# SAUSA300_1351 – Zinc metallopeptidase in Staphylococcus aureus

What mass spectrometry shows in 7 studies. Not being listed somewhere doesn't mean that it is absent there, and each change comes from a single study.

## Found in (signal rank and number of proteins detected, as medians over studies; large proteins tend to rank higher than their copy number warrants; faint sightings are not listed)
* cultured cells; no. 460 of 1400 (7 studies, 140 to 1200)

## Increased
* 6 µM L15 (5 h) vs DMSO — Staphylococcus aureus USA300 Lac (JE2) cells — 4x (n=4)
* cefazolin (16 µg/mL) vs untreated — Staphylococcus aureus USA300 JE2 cultures in BHI broth — 2x (n=3)
* growth in milk vs growth on BHI — Staphylococcus aureus JE2 (MRSA) cultures grown on agar — 2.3x (n=5)
* growth in milk vs growth on bovine serum — Staphylococcus aureus JE2 (MRSA) cultures grown on agar — 19x (n=5)

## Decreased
* 16 h vs 3 h of growth — secreted proteins from Staphylococcus aureus USA300 LAC cultures grown in TSB — 1.7x (n=4)
* growth on bovine serum vs growth on BHI — Staphylococcus aureus JE2 (MRSA) cultures grown on agar — 7.4x (n=5)